## Gallus gallus SMARCC1 (Uncharacterized protein)

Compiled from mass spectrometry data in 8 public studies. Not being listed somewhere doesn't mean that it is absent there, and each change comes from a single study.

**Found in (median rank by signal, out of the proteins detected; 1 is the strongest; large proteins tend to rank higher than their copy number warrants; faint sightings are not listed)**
bursa of Fabricius (Gallus gallus with Reticuloendotheliosis virus)  rank 320 of 5600 (1 study)
chondrogenic micromass culture  rank 520 of 5900 (1 study)
DT40 cells  rank 640 of 5100 (2 studies, 490 to 800)
midbrain  rank 900 of 5800 (1 study)
brain  rank 3400 of 6300 (1 study)

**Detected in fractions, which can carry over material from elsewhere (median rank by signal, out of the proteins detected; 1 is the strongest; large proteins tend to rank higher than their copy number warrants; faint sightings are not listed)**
DT40 cells, chromatin  rank 250 of 4200 (1 study)
cultured cells, chromosome scaffold  rank 73 of 300 (1 study)

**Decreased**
day 15 vs day 1 of chondrogenic culture — chondrogenic micromass cultures from chicken embryonic limb bud chondroprogenitor cells — 3.1-fold (n=3)
day 6 vs day 1 of chondrogenic culture — chondrogenic micromass cultures from chicken embryonic limb bud chondroprogenitor cells — 2.1-fold (n=3)

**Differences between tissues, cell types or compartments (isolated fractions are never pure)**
migrasomes (collagen) vs cell body — Gallus gallus embryo cells — 2.6-fold lower (n=3)
migrasomes (trypsin) vs cell body — Gallus gallus embryo cells — 2.7-fold lower (n=2)